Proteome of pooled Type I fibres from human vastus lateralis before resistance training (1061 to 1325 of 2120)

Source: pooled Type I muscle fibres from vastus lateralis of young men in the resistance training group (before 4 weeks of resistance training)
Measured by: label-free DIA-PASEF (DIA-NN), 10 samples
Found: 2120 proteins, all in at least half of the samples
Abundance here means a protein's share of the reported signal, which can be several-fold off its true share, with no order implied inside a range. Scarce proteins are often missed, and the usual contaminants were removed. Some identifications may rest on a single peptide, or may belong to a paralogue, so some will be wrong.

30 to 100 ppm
Alanine--tRNA ligase, cytoplasmic (AARS1) [P49588]
Palmitoyl-protein thioesterase ABHD10, mitochondrial (ABHD10) [Q9NUJ1]
Medium-chain acyl-CoA ligase ACSF2, mitochondrial (ACSF2) [Q96CM8]
Acetyl-coenzyme A synthetase, cytoplasmic (ACSS2) [Q9NR19]
Acylglycerol kinase, mitochondrial (AGK) [Q53H12]
Aminoacyl tRNA synthase complex-interacting multifunctional protein 1 (AIMP1) [Q12904]
Proline-rich AKT1 substrate 1 (AKT1S1) [Q96B36]
Acidic leucine-rich nuclear phosphoprotein 32 family member A (ANP32A) [P39687]
Serum amyloid P-component (APCS) [P02743]
Apolipoprotein B-100 (APOB) [P04114]
Apolipoprotein C-III (APOC3) [P02656]
Apolipoprotein E (APOE) [P02649]
Rho GDP-dissociation inhibitor 2 (ARHGDIB) [P52566]
Actin-related protein 2/3 complex subunit 3 (ARPC3) [O15145]
Plasma membrane calcium-transporting ATPase 1 (ATP2B1) [P20020]
V-type proton ATPase catalytic subunit A (ATP6V1A) [P38606]
BAG family molecular chaperone regulator 2 (BAG2) [O95816]
2-oxoisovalerate dehydrogenase subunit alpha, mitochondrial (BCKDHA) [P12694]
2-oxoisovalerate dehydrogenase subunit beta, mitochondrial (BCKDHB) [P21953]
D-beta-hydroxybutyrate dehydrogenase, mitochondrial (BDH1) [Q02338]
Biglycan (BGN) [P21810]
Vesicle transport protein SEC20 (BNIP1) [Q12981]
BolA-like protein 2 (BOLA2) [Q9H3K6]
UPF0696 protein C11orf68 (C11orf68) [Q9H3H3]
Uncharacterized protein C4orf54 (C4orf54) [D6RIA3]
Cullin-associated NEDD8-dissociated protein 1 (CAND1) [Q86VP6]
Caprin-1 (CAPRIN1) [Q14444]
Histone-arginine methyltransferase CARM1 (CARM1) [Q86X55]
Caveolae-associated protein 2 (CAVIN2) [O95810]
T-complex protein 1 subunit delta (CCT4) [P50991]
T-complex protein 1 subunit eta (CCT7) [Q99832]
CD9 antigen (CD9) [P21926]
Complement component C1q receptor (CD93) [Q9NPY3]
Cerebral dopamine neurotrophic factor (CDNF) [Q49AH0]
Complement factor B (CFB) [P00751]
Complement factor H (CFH) [P08603]
Coiled-coil-helix-coiled-coil-helix domain-containing protein 10, mitochondrial (CHCHD10) [Q8WYQ3]
Mitochondrial disaggregase (CLPB) [Q9H078]
COX assembly mitochondrial protein 2 homolog (CMC2) [Q9NRP2]
Cardiomyopathy-associated protein 5 (CMYA5) [Q8N3K9]
Cytochrome c oxidase assembly factor 1 homolog (COA1) [Q9GZY4]
Cold shock domain-containing protein E1 (CSDE1) [O75534]
Exportin-2 (CSE1L) [P55060]
Catenin beta-1 (CTNNB1) [P35222]
Copper homeostasis protein cutC homolog (CUTC) [Q9NTM9]
Aspartate--tRNA ligase, cytoplasmic (DARS1) [P14868]
DDB1- and CUL4-associated factor 8 (DCAF8) [Q5TAQ9]
Dynactin subunit 1 (DCTN1) [Q14203]
DCN1-like protein 1 (DCUN1D1) [Q96GG9]
ATP synthase subunit s, mitochondrial (DMAC2L) [Q99766]
Developmentally-regulated GTP-binding protein 1 (DRG1) [Q9Y295]
Destrin (DSTN) [P60981]
Dual specificity phosphatase 28 (DUSP28) [Q4G0W2]
Extracellular matrix protein 1 (ECM1) [Q16610]
Proteasome adapter and scaffold protein ECM29 (ECPAS) [Q5VYK3]
EH domain-binding protein 1-like protein 1 (EHBP1L1) [Q8N3D4]
EH domain-containing protein 1 (EHD1) [Q9H4M9]
EH domain-containing protein 4 (EHD4) [Q9H223]
Translation initiation factor eIF2B subunit gamma (EIF2B3) [Q9NR50]
Translation initiation factor eIF2B subunit epsilon (EIF2B5) [Q13144]
Eukaryotic translation initiation factor 2 subunit 1 (EIF2S1) [P05198]
Eukaryotic translation initiation factor 2 subunit 2 (EIF2S2) [P20042]
Eukaryotic translation initiation factor 3 subunit A (EIF3A) [Q14152]
Eukaryotic translation initiation factor 3 subunit B (EIF3B) [P55884]
Eukaryotic translation initiation factor 3 subunit D (EIF3D) [O15371]
Eukaryotic translation initiation factor 3 subunit G (EIF3G) [O75821]
Eukaryotic translation initiation factor 3 subunit H (EIF3H) [O15372]
Eukaryotic translation initiation factor 3 subunit I (EIF3I) [Q13347]
Eukaryotic translation initiation factor 5 (EIF5) [P55010]
ELAV-like protein 1 (ELAVL1) [Q15717]
Elongin-B (ELOB) [Q15370]
Protein 4.1 (EPB41) [P11171]
Bifunctional epoxide hydrolase 2 (EPHX2) [P34913]
Extended synaptotagmin-1 (ESYT1) [Q9BSJ8]
Fibrillin-1 (FBN1) [P35555]
Peptidyl-prolyl cis-trans isomerase FKBP4 (FKBP4) [Q02790]
Fibronectin type III and SPRY domain-containing protein 2 (FSD2) [A1L4K1]
Far upstream element-binding protein 1 (FUBP1) [Q96AE4]
RNA-binding protein FXR1 (FXR1) [P51114]
Ras GTPase-activating protein-binding protein 1 (G3BP1) [Q13283]
Glycine--tRNA ligase (GARS1) [P41250]
Rab GDP dissociation inhibitor alpha (GDI1) [P31150]
Glutaredoxin-3 (GLRX3) [O76003]
Glutaredoxin-related protein 5, mitochondrial (GLRX5) [Q86SX6]
Glucosamine-6-phosphate deaminase 1 (GNPDA1) [P46926]
Golgi reassembly-stacking protein 2 (GORASP2) [Q9H8Y8]
Glycerol-3-phosphate dehydrogenase, mitochondrial (GPD2) [P43304]
G-rich sequence factor 1 (GRSF1) [Q12849]
Eukaryotic peptide chain release factor GTP-binding subunit ERF3A (GSPT1) [P15170]
Glutathione reductase, mitochondrial (GSR) [P00390]
Histone H3.3 (H3-3A) [P84243]
Protein Hikeshi (HIKESHI) [Q53FT3]
HLA class I histocompatibility antigen, A alpha chain (HLA-A) [P04439]
HLA class II histocompatibility antigen, DRB1 beta chain (HLA-DRB1) [P01911]
Heme oxygenase 2 (HMOX2) [P30519]
Heterogeneous nuclear ribonucleoprotein A1 (HNRNPA1) [P09651]
Heterogeneous nuclear ribonucleoprotein A/B (HNRNPAB) [Q99729]
Heterogeneous nuclear ribonucleoprotein L (HNRNPL) [P14866]
Heterogeneous nuclear ribonucleoprotein R (HNRNPR) [O43390]
Heterogeneous nuclear ribonucleoprotein U (HNRNPU) [Q00839]
Hypoxanthine-guanine phosphoribosyltransferase (HPRT1) [P00492]
Histidine-rich glycoprotein (HRG) [P04196]
3-hydroxyacyl-CoA dehydrogenase type-2 (HSD17B10) [Q99714]
Peroxisomal multifunctional enzyme type 2 (HSD17B4) [P51659]
Heat shock protein beta-3 (HSPB3) [Q12988]
Iron-sulfur cluster assembly factor IBA57, mitochondrial (IBA57) [Q5T440]
Insulin-degrading enzyme (IDE) [P14735]
Immunoglobulin heavy variable 3-7 (IGHV3-7) [P01780]
Immunoglobulin kappa variable 1-27 (IGKV1-27) [A0A075B6S5]
Isochorismatase domain-containing protein 2 (ISOC2) [Q96AB3]
Junctophilin-1 (JPH1) [Q9HDC5]
Junctophilin-2 (JPH2) [Q9BR39]
Jupiter microtubule associated homolog 2 (JPT2) [Q9H910]
Junctional sarcoplasmic reticulum protein 1 (JSRP1) [Q96MG2]
BTB/POZ domain-containing protein KCTD12 (KCTD12) [Q96CX2]
Kelch-like protein 31 (KLHL31) [Q9H511]
Ragulator complex protein LAMTOR5 (LAMTOR5) [O43504]
LIM and SH3 domain protein 1 (LASP1) [Q14847]
Galectin-3 (LGALS3) [P17931]
LIM and calponin homology domains-containing protein 1 (LIMCH1) [Q9UPQ0]
Protein ERGIC-53 (LMAN1) [P49257]
Leiomodin-2 (LMOD2) [Q6P5Q4]
Endoplasmic reticulum junction formation protein lunapark (LNPK) [Q9C0E8]
Lipoma-preferred partner (LPP) [Q93052]
Leucine-rich repeat-containing protein 39 (LRRC39) [Q96DD0]
Leucine-rich repeat flightless-interacting protein 1 (LRRFIP1) [Q32MZ4]
Lysophospholipase-like protein 1 (LYPLAL1) [Q5VWZ2]
Protein LZIC (LZIC) [Q8WZA0]
Core histone macro-H2A.1 (MACROH2A1) [O75367]
Dual specificity mitogen-activated protein kinase kinase 1 (MAP2K1) [Q02750]
Dual specificity mitogen-activated protein kinase kinase 4 (MAP2K4) [P45985]
Mitogen-activated protein kinase 1 (MAPK1) [P28482]
Microtubule-associated protein RP/EB family member 1 (MAPRE1) [Q15691]
S-adenosylmethionine synthase isoform type-2 (MAT2A) [P31153]
Methylcrotonoyl-CoA carboxylase subunit alpha, mitochondrial (MCCC1) [Q96RQ3]
Calcium uniporter protein, mitochondrial (MCU) [Q8NE86]
NAD-dependent malic enzyme, mitochondrial (ME2) [P23368]
MICOS complex subunit MIC10 (MICOS10) [Q5TGZ0]
Migration and invasion enhancer 1 (MIEN1) [Q9BRT3]
Large ribosomal subunit protein uL13m (MRPL13) [Q9BYD1]
Large ribosomal subunit protein bL19m (MRPL19) [P49406]
Small ribosomal subunit protein uS11m (MRPS11) [P82912]
Small ribosomal subunit protein mS22 (MRPS22) [P82650]
Ribosome-recycling factor, mitochondrial (MRRF) [Q96E11]
Myotrophin (MTPN) [P58546]
Myosin-binding protein C, fast-type (MYBPC2) [Q14324]
Myosin-8 (MYH8) [P13535]
Unconventional myosin-Ic (MYO1C) [O00159]
NAD kinase 2, mitochondrial (NADK2) [Q4G0N4]
NEDD8-activating enzyme E1 regulatory subunit (NAE1) [Q13564]
N-acetyl-D-glucosamine kinase (NAGK) [Q9UJ70]
Gamma-soluble NSF attachment protein (NAPG) [Q99747]
Nicotinate phosphoribosyltransferase (NAPRT) [Q6XQN6]
Serine/threonine-protein kinase Nek9 (NEK9) [Q8TD19]
Nestin (NES) [P48681]
Na(+)/H(+) exchange regulatory cofactor NHE-RF2 (NHERF2) [Q15599]
NHL repeat-containing protein 2 (NHLRC2) [Q8NBF2]
NLR family member X1 (NLRX1) [Q86UT6]
Vesicle-fusing ATPase (NSF) [P46459]
NudC domain-containing protein 2 (NUDCD2) [Q8WVJ2]
ADP-ribose pyrophosphatase, mitochondrial (NUDT9) [Q9BW91]
Oxysterol-binding protein 1 (OSBP) [P22059]
4'-phosphopantetheine phosphatase (PANK4) [Q9NVE7]
[Pyruvate dehydrogenase (acetyl-transferring)] kinase isozyme 2, mitochondrial (PDK2) [Q15119]
6-phosphofructo-2-kinase/fructose-2,6-bisphosphatase 1 (PFKFB1) [P16118]
Membrane-associated progesterone receptor component 1 (PGRMC1) [O00264]
Presequence protease, mitochondrial (PITRM1) [Q5JRX3]
Pyridoxal phosphate homeostasis protein (PLPBP) [O94903]
Mitochondrial-processing peptidase subunit alpha (PMPCA) [Q10713]
Polyribonucleotide nucleotidyltransferase 1, mitochondrial (PNPT1) [Q8TCS8]
Podocalyxin (PODXL) [O00592]
NADPH--cytochrome P450 reductase (POR) [P16435]
Platelet basic protein (PPBP) [P02775]
Peptidyl-prolyl cis-trans isomerase-like 1 (PPIL1) [Q9Y3C6]
Protein phosphatase 1H (PPM1H) [Q9ULR3]
Protein phosphatase 1 regulatory subunit 1A (PPP1R1A) [Q13522]
Protein phosphatase inhibitor 2 (PPP1R2) [P41236]
Serine/threonine-protein phosphatase 2A catalytic subunit alpha isoform (PPP2CA) [P67775]
Peroxiredoxin-4 (PRDX4) [Q13162]
Guanine nucleotide-exchange factor SEC12 (PREB) [Q9HCU5]
cGMP-dependent protein kinase 1 (PRKG1) [Q13976]
Proline-rich basic protein 1 (PROB1) [E7EW31]
Ribose-phosphate pyrophosphokinase 1 (PRPS1) [P60891]
Proline-rich protein 33 (PRR33) [A8MZF0]
Proteasome subunit beta type-3 (PSMB3) [P49720]
26S proteasome non-ATPase regulatory subunit 12 (PSMD12) [O00232]
26S proteasome non-ATPase regulatory subunit 3 (PSMD3) [O43242]
Tyrosine-protein phosphatase non-receptor type 11 (PTPN11) [Q06124]
Ras-related protein Rab-21 (RAB21) [Q9UL25]
Ras-related protein Rab-2A (RAB2A) [P61019]
UV excision repair protein RAD23 homolog B (RAD23B) [P54727]
Ran-specific GTPase-activating protein (RANBP1) [P43487]
Ras-related protein Rap-1A (RAP1A) [P62834]
Ras-related protein Rap-2c (RAP2C) [Q9Y3L5]
Arginine--tRNA ligase, cytoplasmic (RARS1) [P54136]
RNA-binding motif protein, X chromosome (RBMX) [P38159]
Reticulocalbin-1 (RCN1) [Q15293]
Large ribosomal subunit protein uL23 (RPL23A) [P62750]
Large ribosomal subunit protein eL24 (RPL24) [P83731]
Large ribosomal subunit protein eL6 (RPL6) [Q02878]
Large ribosomal subunit protein eL8 (RPL7A) [P62424]
Small ribosomal subunit protein eS10 (RPS10) [P46783]
Small ribosomal subunit protein uS11 (RPS14) [P62263]
Small ribosomal subunit protein uS10 (RPS20) [P60866]
Small ribosomal subunit protein eS6 (RPS6) [P62753]
Small ribosomal subunit protein eS8 (RPS8) [P62241]
Ribosome maturation protein SBDS (SBDS) [Q9Y3A5]
Secernin-2 (SCRN2) [Q96FV2]
Secernin-3 (SCRN3) [Q0VDG4]
Vesicle-trafficking protein SEC22b (SEC22B) [O75396]
Protein transport protein Sec23A (SEC23A) [Q15436]
Protein transport protein Sec31A (SEC31A) [O94979]
Heparin cofactor 2 (SERPIND1) [P05546]
Pigment epithelium-derived factor (SERPINF1) [P36955]
Sestrin-1 (SESN1) [Q9Y6P5]
Endophilin-B1 (SH3GLB1) [Q9Y371]
Serine hydroxymethyltransferase, mitochondrial (SHMT2) [P34897]
Mitochondrial carnitine/acylcarnitine carrier protein (SLC25A20) [O43772]
ADP/ATP translocase 3 (SLC25A6) [P12236]
Sorbin and SH3 domain-containing protein 1 (SORBS1) [Q9BX66]
Spectrin alpha chain, non-erythrocytic 1 (SPTAN1) [Q13813]
Sequestosome-1 (SQSTM1) [Q13501]
Translocon-associated protein subunit delta (SSR4) [P51571]
Stromal interaction molecule 1 (STIM1) [Q13586]
E3 ubiquitin-protein ligase CHIP (STUB1) [Q9UNE7]
Syntaxin-4 (STX4) [Q12846]
Syntaxin-binding protein 3 (STXBP3) [O00186]
Activated RNA polymerase II transcriptional coactivator p15 (SUB1) [P53999]
Synaptophysin-like protein 2 (SYPL2) [Q5VXT5]
Transforming acidic coiled-coil-containing protein 2 (TACC2) [O95359]
Tubulin-folding cofactor B (TBCB) [Q99426]
Protein-glutamine gamma-glutamyltransferase 2 (TGM2) [P21980]
Acyl-coenzyme A thioesterase THEM4 (THEM4) [Q5T1C6]
Thy-1 membrane glycoprotein (THY1) [P04216]
Mitochondrial import inner membrane translocase subunit Tim10 (TIMM10) [P62072]
Tubulointerstitial nephritis antigen-like (TINAGL1) [Q9GZM7]
Transmembrane protein 11, mitochondrial (TMEM11) [P17152]
Thioredoxin-related transmembrane protein 1 (TMX1) [Q9H3N1]
Thioredoxin-related transmembrane protein 2 (TMX2) [Q9Y320]
Thioredoxin-related transmembrane protein 4 (TMX4) [Q9H1E5]
Toll-interacting protein (TOLLIP) [Q9H0E2]
Tumor protein D54 (TPD52L2) [O43399]
Tripeptidyl-peptidase 2 (TPP2) [P29144]
Tryptase beta-2 (TPSB2) [P20231]
Elongation factor Ts, mitochondrial (TSFM) [P43897]
Tubulin beta-2A chain (TUBB2A) [Q13885]
Tubulin beta-2B chain (TUBB2B) [Q9BVA1]
Twinfilin-2 (TWF2) [Q6IBS0]
Ubiquitin-associated domain-containing protein 1 (UBAC1) [Q9BSL1]
Ubiquitin-conjugating enzyme E2 H (UBE2H) [P62256]
SUMO-conjugating enzyme UBC9 (UBE2I) [P63279]
Ubiquitin-conjugating enzyme E2 L3 (UBE2L3) [P68036]
Ubiquitin conjugation factor E4 A (UBE4A) [Q14139]
UBX domain-containing protein 1 (UBXN1) [Q04323]
UDP-glucose:glycoprotein glucosyltransferase 1 (UGGT1) [Q9NYU2]
Ubiquinol-cytochrome c reductase complex assembly factor 2 (UQCC2) [Q9BRT2]
General vesicular transport factor p115 (USO1) [O60763]
Ubiquitin carboxyl-terminal hydrolase 47 (USP47) [Q96K76]
Prefoldin subunit 3 (VBP1) [P61758]
Vacuolar protein sorting-associated protein 35 (VPS35) [Q96QK1]
Vacuolar protein sorting-associated protein 4A (VPS4A) [Q9UN37]
Vitronectin (VTN) [P04004]
Xaa-Pro aminopeptidase 1 (XPNPEP1) [Q9NQW7]
X-ray repair cross-complementing protein 6 (XRCC6) [P12956]
Zyxin (ZYX) [Q15942]